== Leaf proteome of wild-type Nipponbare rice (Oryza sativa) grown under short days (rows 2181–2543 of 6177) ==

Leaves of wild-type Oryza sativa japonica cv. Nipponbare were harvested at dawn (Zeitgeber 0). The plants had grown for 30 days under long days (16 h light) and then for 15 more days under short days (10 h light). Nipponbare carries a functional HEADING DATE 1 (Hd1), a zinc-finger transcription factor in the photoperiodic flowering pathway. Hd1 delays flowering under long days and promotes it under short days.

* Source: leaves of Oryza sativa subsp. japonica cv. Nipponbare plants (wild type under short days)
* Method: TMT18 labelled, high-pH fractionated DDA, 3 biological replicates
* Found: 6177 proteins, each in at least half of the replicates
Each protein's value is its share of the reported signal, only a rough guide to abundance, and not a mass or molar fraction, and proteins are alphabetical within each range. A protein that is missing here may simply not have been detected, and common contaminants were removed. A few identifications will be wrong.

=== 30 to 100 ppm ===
gene	protein id	description
4CL3	Q6ETN3	4-coumarate--CoA ligase 3
4CLL1	Q0DV32	4-coumarate--CoA ligase-like 1
B1136D08.130	Q69LL7	Os08g0313200 protein
BGLU22	Q60DX8	Beta-glucosidase 22
BSK1-2	Q336V9	Serine/threonine-protein kinase BSK1-2
CBP20	Q84L14	Nuclear cap-binding protein subunit 2
CLPD1	Q6H795	Chaperone protein ClpD1, chloroplastic
CML1	Q8S1Y9	Calmodulin-like protein 1
CPA	Q93XI4	N-carbamoylputrescine amidase
CSP1	Q6YUR8	Cold shock domain protein 1
CYN	Q9FWK4	Cyanate hydratase
CYP74A1	Q7Y0C8	Allene oxide synthase 1, chloroplastic
DHN1	Q6ESR4	Dehydrin DHN1
eif-1a-OF2	Q7Y1V2	Eukaryotic translation initiation factor 4C
EXPA2	Q40636	Expansin-A2
EXPA5	Q6ZGU9	Expansin-A5
EXPB3	Q336T5	Expansin-B3
FAHD2	Q10B63	Oxaloacetate tautomerase FAHD2, mitochondrial
FTSH9	A2ZVG7	ATP-dependent zinc metalloprotease FTSH 9, chloroplastic/mitochondrial
GER8	Q942A8	Germin-like protein 1-3
GSTZ5	Q8H8U5	Protein IN2-1 homolog B
ITPK5	Q7XBW0	Inositol-tetrakisphosphate 1-kinase 5
LOC_Os03g01222	Q10T42	(RAP Annotation release2) Formyltetrahydrofolate deformylase family protein
LOC_Os03g01920	Q10SV7	Expressed protein
LOC_Os03g01970	Q10SU9	Os03g0110400 protein
LOC_Os03g02040	Q10SU0	Os03g0111200 protein
LOC_Os03g10140	Q10QG1	Os03g0197800 protein
LOC_Os03g11440	Q10Q18	Os03g0213100 protein
LOC_Os03g16800	Q10NB4	Clathrin assembly protein, putative, expressed
LOC_Os03g16960	Q10N97	33 kDa secretory protein, putative, expressed
LOC_Os03g17020	Q10N88	ARF GAP-like zinc finger-containing protein ZIGA2, putative, expressed
LOC_Os03g17730	Q10N17	Arogenate dehydratase
LOC_Os03g18020	Q10MY4	Os03g0289400 protein
LOC_Os03g18420	Q10MU1	CHCH domain containing protein, expressed
LOC_Os03g19890	Q10MD5	ETC complex I subunit conserved region family protein, expressed
LOC_Os03g20860	Q10M34	Expressed protein
LOC_Os03g21370	Q10LX5	Expressed protein
LOC_Os03g21540	Q10LW0	Os03g0333200 protein
LOC_Os03g21990	Q10LQ8	Os03g0339100 protein
LOC_Os03g23920	Q10LA3	Expressed protein
LOC_Os03g25450	Q10KT9	H/ACA ribonucleoprotein complex subunit 4, putative, expressed
LOC_Os03g27800	Q94LH1	Os03g0395300 protein
LOC_Os03g32170	Q60DC5	Os03g0436400 protein
LOC_Os03g32630	Q8S694	ABC transporter family protein, expressed
LOC_Os03g38950	Q6F2V2	Expressed protein
LOC_Os03g48480	Q6AV57	Os03g0691400 protein
LOC_Os03g50530	Q8W316	Expressed protein
LOC_Os03g53230	Q84MN8	sulfate adenylyltransferase
LOC_Os03g53670	Q10CW7	Os03g0748000 protein
LOC_Os03g56300	Q7XZW1	NADH-ubiquinone oxidoreductase 23 kDa subunit, mitochondrial, putative, expressed
LOC_Os03g57160	Q10CF1	Expressed protein
LOC_Os03g59610	Q7XZH5	Os03g0810800 protein
LOC_Os03g60130	Q84TW3	Transcription elongation factor
LOC_Os03g61600	Q850Z8	phosphoribosylformylglycinamidine cyclo-ligase
LOC_Os03g62180	Q851M7	Receptor-like serine/threonine-protein kinase
LOC_Os03g62700	Q75LD0	Os03g0844100 protein
LOC_Os10g02480	Q33BE8	NADH-dependent oxidoreductase 2, putative, expressed
LOC_Os10g18340	Q7G649	Expressed protein
LOC_Os10g19880	Q339Q0	Large secreted protein, putative, expressed
LOC_Os10g22950	Q339A6	Anther ethylene-upregulated protein ER1, putative, expressed
LOC_Os10g23100	Q338Z5	Os10g0377400 protein
LOC_Os10g26680	Q7XEU2	Os10g0407000 protein
LOC_Os10g28320	Q338B1	Auxin-induced protein PCNT115, putative, expressed
LOC_Os10g34380	Q337J6	FF domain containing protein, expressed
LOC_Os10g34910	Q7XD55	Os10g0490800 protein
LOC_Os10g37630	Q9FWC4	Os10g0520600 protein
LOC_Os10g42700	Q336N7	Expressed protein
LOC_Os10g42840	Q7XBT1	NADH dehydrogenase [ubiquinone] 1 alpha subcomplex subunit 12
LOC_Os11g03470	Q2RB23	Homoserine dehydrogenase
LOC_Os11g07500	Q53PH9	DEAD/DEAH box helicase family protein, expressed
LOC_Os11g09940	Q53LJ8	Expressed protein
LOC_Os11g10750	Q2R8W8	Carboxypeptidase
LOC_Os11g10980	Q2R8U5	Pyruvate kinase
LOC_Os11g24610	Q8GVY2	60S ribosomal protein L38, putative, expressed
LOC_Os11g33394	Q0ISB3	Expressed protein
LOC_Os11g36060	Q2R2E7	Os11g0568600 protein
LOC_Os11g37730	Q945X2	Glutathione S-transferase, N-terminal domain containing protein, expressed
LOC_Os11g41890	Q2R0P4	Os11g0637700 protein
LOC_Os12g03190	Q2QYB7	Homoserine dehydrogenase
LOC_Os12g04990	Q2QXT1	Long-chain-fatty-acid--CoA ligase
LOC_Os12g06810	Q2QX93	Os12g0165000 protein
LOC_Os12g07260	Q2QX42	DNA-binding protein, putative, expressed
LOC_Os12g10640	Q2QW43	Expressed protein
LOC_Os12g10730	Q945X3	Glutathione S-transferase, putative, expressed
LOC_Os12g12470	Q2QVK7	NADP-dependent oxidoreductase P1, putative, expressed
LOC_Os12g28270	Q2QRA2	Amidohydrolase family protein, expressed
LOC_Os12g34524	Q0IMX5	Peroxidase
LOC_Os12g35570	Q2QP62	tryptophan--tRNA ligase
LOC_Os12g35890	Q2QP28	Os12g0543600 protein
LOC_Os12g37060	Q2QNQ6	Expressed protein
LOC_Os12g41390	Q2QME6	Homocysteine S-methyltransferase 3
MSI1	Q10G81	Histone-binding protein MSI1
MSRB1	Q0DC89	Peptide methionine sulfoxide reductase B1, chloroplastic
ndhF	P0C328	NAD(P)H-quinone oxidoreductase subunit 5, chloroplastic
NIN3	Q6H6N5	Neutral/alkaline invertase 3, chloroplastic
OAT	Q10G56	Ornithine aminotransferase, mitochondrial
OEP21	Q6K965	Outer envelope pore protein 21, chloroplastic
OJA1212_C06.19	Q6YPG4	Os02g0104800 protein
OPR4	Q69TH8	Putative 12-oxophytodienoate reductase 4
Os01g0102700	Q0JRG3	Os01g0102700 protein
Os01g0111100	A0A5S6R758	Peptidyl-prolyl cis-trans isomerase
Os01g0144100	Q9ARP1	Os01g0144100 protein
Os01g0147700	Q0JQQ0	Os01g0147700 protein
Os01g0174000	A0A0P0UYZ1	Os01g0174000 protein
Os01g0181000	Q5VR85	FRIGIDA-like protein
Os01g0237100	Q5NAM1	Os01g0237100 protein
Os01g0271500	B9EV56	NEDD8-activating enzyme E1 catalytic subunit
Os01g0276800	Q5NBP9	Glucosidase 2 subunit beta
Os01g0351300	A0A0P0V281	Exocyst complex component
Os01g0362100	A0A0P0V2Z4	Esterase/lipase/thioesterase-like protein
Os01g0377700	Q9AS33	NPL4-like protein
Os01g0510600	Q8LRH2	Os01g0510600 protein
Os01g0512100	Q5QMV0	Os01g0512100 protein
Os01g0526100	Q8L460	Os01g0526100 protein
Os01g0558850	A0A0P0V430	Os01g0558850 protein
Os01g0574600	Q656T5	Os01g0574600 protein
Os01g0618400	Q5ZBH5	DEAD-box ATP-dependent RNA helicase 25
Os01g0618500	Q0JL73	DEAD-box ATP-dependent RNA helicase 26
Os01g0624000	Q0JL46	Neutral ceramidase
Os01g0626100	Q0JL39	Os01g0626100 protein
Os01g0687500	Q5N7L5	Methionyl-tRNA formyltransferase
Os01g0708100	Q8LR54	Glycylpeptide N-tetradecanoyltransferase
Os01g0708600	Q5N9C8	Trafficking protein particle complex subunit
Os01g0715400	A0A0P0V7G8	Os01g0715400 protein
Os01g0717700	Q942G1	Alliin lyase-like
Os01g0767100	Q5ZAP8	Os01g0767100 protein
Os01g0770000	Q94EF2	Os01g0770000 protein
Os01g0778800	Q5ZCF2	Os01g0778800 protein
Os01g0821700	A0A0P0V9X2	Os01g0821700 protein
Os01g0841800	Q0JHU4	Os01g0841800 protein
Os01g0860500	O49827	chitinase
Os01g0866300	Q5N9F2	Os01g0866300 protein
Os01g0889900	Q8LQH1	Receptor-like serine/threonine-protein kinase
Os01g0912700	Q5N7X2	Os01g0912700 protein
Os01g0916800	A0A0P0VC44	THO complex subunit 2
Os01g0919700	Q5JLM9	Hydrolase-like
Os01g0923300	C7IWB6	Os01g0923300 protein
Os01g0938200	Q8RUQ6	Os01g0938200 protein
Os01g0938900	Q8RUI4	NAC transcription factor
Os01g0939700	Q5JLP6	S-formylglutathione hydrolase
Os01g0959900	Q5JN29	Os01g0959900 protein
Os02g0102700	Q6YU78	Small nuclear ribonucleoprotein Sm D3
Os02g0106800	A0A0P0VDR6	Os02g0106800 protein
Os02g0122000	Q6ZH90	Histone deacetylase complex subunit SAP18
Os02g0122800	Q6Z725	Os02g0122800 protein
Os02g0125700	B7EIQ8	Os02g0125700 protein
Os02g0130000	Q6Z6Y2	Os02g0130000 protein
Os02g0175800	Q6EUQ5	Os02g0175800 protein
Os02g0177900	A0A0N7KET0	Os02g0177900 protein
Os02g0194800	Q6H7Q8	TBCC domain-containing protein 1
Os02g0202500	Q0E2Z3	Os02g0202500 protein
Os02g0205400	Q67TT3	Os02g0205400 protein
Os02g0207900	A0A0P0VG76	Os02g0207900 protein
Os02g0221500	Q6YVH3	Os02g0221500 protein
Os02g0469900	Q6K7A1	ARID transcription factor
Os02g0497700	Q6K925	Os02g0497700 protein
Os02g0533200	Q6EPY8	Os02g0533200 protein
Os02g0533300	Q6EPY7	Carbonic anhydrase
Os02g0556100	Q6ZI86	Os02g0556100 protein
Os02g0605600	Q6K8R4	Os02g0605600 protein
Os02g0612000	A0A0P0VLJ4	GrpE protein homolog
Os02g0654100	Q6H7I3	Os02g0654100 protein
Os02g0677600	Q6EP75	Os02g0677600 protein
Os02g0686600	Q0DYK2	Os02g0686600 protein
Os02g0687900	Q6ZH05	Os02g0687900 protein
Os02g0705100	Q6YVH6	Os02g0705100 protein
Os02g0709800	Q5SMT0	Os02g0709800 protein
Os02g0735100	Q6Z754	Os02g0735100 protein
Os02g0761100	Q6Z6H8	Os02g0761100 protein
Os02g0767100	Q6Z308	Os02g0767100 protein
Os02g0793100	Q6K685	Os02g0793100 protein
Os02g0793300	Q6K683	Os02g0793300 protein
Os02g0815000	A0A0P0VR59	Os02g0815000 protein
Os02g0821200	Q0DWC5	Os02g0821200 protein
Os02g0826500	Q6K7R4	Os02g0826500 protein
Os02g0828200	Q6K7P8	Os02g0828200 protein
Os02g0831300	A0A0P0VRL8	Os02g0831300 protein
Os03g0107800	Q0DVX8	Os03g0107800 protein
Os03g0112101	A0A0P0VSF7	Os03g0112101 protein
Os03g0128800	Q0DVI1	Os03g0128800 protein
Os03g0191000	Q0DUE4	Os03g0191000 protein
Os03g0399800	Q0DRB3	Os03g0399800 protein
Os03g0708600	Q53RK8	DEAD-box ATP-dependent RNA helicase 21
Os03g0750700	Q0DNI8	Os03g0750700 protein
Os04g0118900	Q7XTJ6	Os04g0118900 protein
Os04g0206700	A0A0P0W7E9	Glycosyltransferase
Os04g0252200	Q7XWP1	Probable cleavage and polyadenylation specificity factor subunit 1
Os04g0321700	Q7X7Y5	Os04g0321700 protein
Os04g0430200	Q0JD56	Os04g0430200 protein
Os04g0441900	Q0JCZ5	Os04g0441900 protein
Os04g0447500	Q7XV15	Os04g0447500 protein
Os04g0450100	Q7XV53	Os04g0450100 protein
Os04g0452400	Q0JCS2	Os04g0452400 protein
Os04g0459900	B7EBF9	Os04g0459900 protein
Os04g0481200	A0A0P0WBG8	Os04g0481200 protein
Os04g0481300	Q7XUQ3	Os04g0481300 protein
Os04g0485100	Q7FAG9	Serine/threonine protein phosphatase 2A regulatory subunit
Os04g0496400	Q0JC23	Os04g0496400 protein
Os04g0531900	Q7X8W6	Os04g0531900 protein
Os04g0542900	Q0JBC2	Os04g0542900 protein
Os04g0543200	Q7X6J4	Os04g0543200 protein
Os04g0560500	A0A0P0WDT4	Os04g0560500 protein
Os04g0561500	Q7XSQ2	Prolyl endopeptidase
Os04g0592400	A0A5S6R8N0	Os04g0592400 protein
Os04g0596300	Q0JAJ2	Os04g0596300 protein
Os04g0606000	Q7X7V6	Os04g0606000 protein
Os04g0609700	Q0JA99	Os04g0609700 protein
Os04g0610500	Q0JA93	Methionine aminopeptidase
Os04g0619500	Q7XTU0	Os04g0619500 protein
Os04g0639300	Q0J9P0	Os04g0639300 protein
Os04g0661300	Q7XQZ5	Os04g0661300 protein
Os04g0665500	A0A0P0WG50	Os04g0665500 protein
Os04g0670200	P25777	Oryzain beta chain
Os04g0674700	Q7XQ93	4-coumarate--CoA ligase
Os05g0105800	A0A0P0WH29	Os05g0105800 protein
Os05g0108800	P49100	Cytochrome b5
Os05g0111200	Q65XV6	Os05g0111200 protein
Os05g0122800	A0A0N7KK26	Os05g0122800 protein
Os05g0132100	A0A0N7KK36	Long-chain-fatty-acid--CoA ligase
Os05g0149600	A0A0P0WHX8	Os05g0149600 protein
Os05g0163700	Q75IR2	Os05g0163700 protein
Os05g0218400	A0A0N7KKC7	Os05g0218400 protein
Os05g0268500	Q5W6C5	Carboxypeptidase
Os05g0295800	Q0DJE6	Lactoylglutathione lyase
Os05g0299200	A0A0N7KKH3	Os05g0299200 protein
Os05g0304600	Q0DJB6	Lipoxygenase
Os05g0306000	Q0DJA7	Os05g0306000 protein
Os05g0313500	A0A0P0WKK9	Os05g0313500 protein
Os05g0348100	A0A0P0WL62	Os05g0348100 protein
Os05g0357600	Q5W796	Os05g0357600 protein
Os05g0401300	Q6ATY3	Os05g0401300 protein
Os05g0402900	Q0DIB3	Os05g0402900 protein
Os05g0413400	Q6AUB0	isopentenyl-diphosphate Delta-isomerase
Os05g0437300	Q0DHV7	Os05g0437300 protein
Os05g0481100	A0A0P0WNS8	Os05g0481100 protein
Os05g0517500	Q75II5	folate gamma-glutamyl hydrolase
Os05g0548900	B7FA34	Os05g0548900 protein
Os05g0549000	Q0DG77	Os05g0549000 protein
Os05g0555300	Q6I620	Os05g0555300 protein
Os05g0585900	Q6I583	Os05g0585900 protein
Os05g0592100	Q6L4S1	ATP-dependent Clp protease proteolytic subunit
Os05g0593200	Q0DFF8	Os05g0593200 protein
Os06g0106800	A0A0P0WS09	Os06g0106800 protein
Os06g0116800	Q5VRK6	Os06g0116800 protein
Os06g0132400	Q0DEV8	Os06g0132400 protein
Os06g0136800	Q5VQ13	ATP-dependent Clp protease proteolytic subunit
Os06g0137600	Q5VPH3	Os06g0137600 protein
Os06g0137700	Q5VPH2	GDP-mannose 4,6-dehydratase
Os06g0149900	Q5VND2	Os06g0149900 protein
Os06g0167600	Q5VRG3	Proteasome subunit alpha type-4-2
Os06g0175500	Q658F5	Os06g0175500 protein
Os06g0186400	Q5SMV5	Carboxypeptidase
Os06g0206100	Q69NN2	Os06g0206100 protein
Os06g0215300	Q69Y12	Os06g0215300 protein
Os06g0254700	Q652U4	Os06g0254700 protein
Os06g0301300	A0A0N7KLZ4	Os06g0301300 protein
Os06g0318600	Q5ZA08	Os06g0318600 protein
Os06g0320100	Q5Z9Z1	Os06g0320100 protein
Os06g0538200	A0A0P0WXX3	Os06g0538200 protein
Os06g0590301	Q69X86	Os06g0590301 protein
Os06g0593800	Q69UF5	Glycosyltransferase
Os06g0681600	Q653X4	Peroxidase
Os06g0698859	Q5Z4U6	Os06g0698859 protein
Os06g0708832	Q5Z9H5	Os06g0708832 protein
Os06g0709000	Q5Z9H3	Os06g0709000 protein
Os07g0107300	Q8H3X4	Dirigent protein
Os07g0158200	Q6Z130	Os07g0158200 protein
Os07g0162900	A0A0P0X2H6	Os07g0162900 protein
Os07g0191700	Q69S66	Os07g0191700 protein
Os07g0233300	Q8H383	PHD finger protein ALFIN-LIKE 2
Os07g0260300	Q7F229	thioredoxin-dependent peroxiredoxin
Os07g0464600	Q69RG8	Os07g0464600 protein
Os07g0485400	A0A0P0X6F8	Os07g0485400 protein
Os07g0489300	Q7XHS6	Glycosyltransferase
Os07g0551400	Q7XHV1	Os07g0551400 protein
Os07g0563800	Q69QY4	GAP-like zinc-finger containing protein
Os07g0573300	Q6ZL20	Os07g0573300 protein
Os07g0585800	A0A0P0X8M5	NADH dehydrogenase [ubiquinone] iron-sulfur protein 4, mitochondrial
Os07g0592300	Q7XIP0	FRIGIDA-like protein
Os07g0626400	Q7XIG4	Os07g0626400 protein
Os07g0636000	Q8H5T5	Os07g0636000 protein
Os07g0656900	Q0D401	Carboxypeptidase
Os08g0102100	Q6Z1Y4	Nicalin
Os08g0114100	Q6YXS1	Os08g0114100 protein
Os08g0150800	Q84PX0	tyrosine--tRNA ligase
Os08g0158200	Q84PV7	Os08g0158200 protein
Os08g0178700	Q0J7M1	diacylglycerol kinase
Os08g0326600	Q8H4X9	GMP synthase (glutamine-hydrolyzing)
Os08g0390200	A0A0P0XFE8	Os08g0390200 protein
Os08g0424200	Q0J5L9	Os08g0424200 protein
Os08g0430700	Q6ZKB8	Os08g0430700 protein
Os08g0517500	Q7EZB9	Os08g0517500 protein
Os08g0556600	Q6ZJ19	Os08g0556600 protein
Os08g0564100	Q84ZB2	Os08g0564100 protein
Os08g0566600	Q6Z1P2	Os08g0566600 protein
Os09g0132600	Q6K456	Os09g0132600 protein
Os09g0252100	Q6K3Z3	Os09g0252100 protein
Os09g0326900	Q6K2P9	Os09g0326900 protein
Os09g0462200	A0A0P0XP65	Os09g0462200 protein
Os09g0497700	A0A0P0XQ31	Os09g0497700 protein
Os09g0498500	A0A0P0XPG5	Os09g0498500 protein
Os09g0520800	Q650T8	alpha-L-fucosidase
Os09g0553600	Q0IZS0	Nicotinate-nucleotide pyrophosphorylase [carboxylating], chloroplastic
Os09g0567700	Q652L2	Protein HIRA
Os09g0569400	Q652P4	Cleavage and polyadenylation specificity factor subunit 2
Os10g0136400	A0A0P0XSB2	Os10g0136400 protein
Os10g0181200	B7EC91	(RAP Annotation release2) Protein prenyltransferase domain containing protein
Os10g0498600	Q0IWN2	Os10g0498600 protein
Os10g0516300	Q337B8	Electron transfer flavoprotein-ubiquinone oxidoreductase, mitochondrial
Os10g0559700	Q0IVQ5	Os10g0559700 protein
Os11g0303500	Q0IT61	Os11g0303500 protein
Os11g0482100	Q0ISQ1	Os11g0482100 protein
Os11g0562100	Q0IS49	Terpene cyclase/mutase family member
Os11g0691280	A0A0P0Y5G2	Os11g0691280 protein
Os11g0691500	A0A0P0Y5S0	Os11g0691500 protein
Os12g0137200	A0A0P0Y6T5	Os12g0137200 protein
Os12g0171200	A0A0P0Y7I6	Os12g0171200 protein
Os12g0183300	Q2QWT4	3'(2'),5'-bisphosphate nucleotidase
Os12g0287300	Q0INV6	cysteine desulfurase
Os12g0405100	Q2QT65	Zinc finger CCCH domain-containing protein 66
OsIDI4	Q67UZ0	Aminotransferase
OSJNBa0084A10.6	Q7XQP9	GrpE protein homolog
OsPBA1	Q9LST9	Proteasome subunit beta
OST1B	B9FDT1	Dolichyl-diphosphooligosaccharide--protein glycosyltransferase subunit 1B
P0410E01.41-1	Q0JL95	Ubiquitin-like modifier-activating enzyme ATG7
P0452F10.23-2	Q5N7Y9	Os01g0228600 protein
P0617C02.114	Q8L472	Os07g0105600 protein
P0618H09.15	Q6ZDW5	Os07g0674700 protein
P0679C12.49-1	Q94CW5	Os01g0862200 protein
P0686E09.32-1	Q5ZDI7	Os01g0617900 protein
PANC	O24210	Pantoate--beta-alanine ligase
PAO	Q0DV66	Pheophorbide a oxygenase, chloroplastic
PHOT1B	Q2RBR1	Phototropin-1B
PHR	Q6F6A2	Deoxyribodipyrimidine photo-lyase
PHYC	Q10CQ8	Phytochrome C
PIP1-1	Q6EU94	Aquaporin PIP1-1
PIP1-3	Q9SXF8	Aquaporin PIP 1-3
PIP2-7	Q651D5	Probable aquaporin PIP2-7
PP2A3	Q0E2S4	Serine/threonine-protein phosphatase PP2A-3 catalytic subunit
prx11	Q9FYP0	Peroxidase
prx125	Q7XHB3	Peroxidase
prx98	Q8H2P0	Peroxidase
PRXIIE-1	Q69TY4	Peroxiredoxin-2E-1, chloroplastic
psbH	P0C422	Photosystem II reaction center protein H
RBP-L	Q0J9Y2	RNA-binding protein L
RBP-P	Q9LJ04	RNA-binding protein P
ROMT-17	Q7F8T6	Tricin synthase 2
rpl20	P12139	Large ribosomal subunit protein bL20c
rpl23-A	P0C451	Large ribosomal subunit protein uL23cz/uL23cy
rps11	P0C464	Small ribosomal subunit protein uS11c
rps16	P12151	Small ribosomal subunit protein bS16c
SAPK4	Q5N942	Serine/threonine-protein kinase SAPK4
SAPK9	Q75V57	Serine/threonine-protein kinase SAPK9
SDH7	Q6H611	Succinate dehydrogenase subunit 7, mitochondrial
SEC10	Q2QV94	Exocyst complex component 5
SODA	Q43008	Superoxide dismutase [Mn], mitochondrial
SUMO1	P55857	Small ubiquitin-related modifier 1
TFIIB	Q8W0W3	Transcription initiation factor IIB
URH1	Q6ZJ05	Probable uridine nucleosidase 1
V2	Q10M74	Guanylate kinase 2, chloroplastic/mitochondrial
VPE1	Q84LM2	Vacuolar-processing enzyme beta-isozyme 1
Y14A	B7FAL5	RNA-binding protein Y14A
ZB8	Q0DZE0	Phenylalanine ammonia-lyase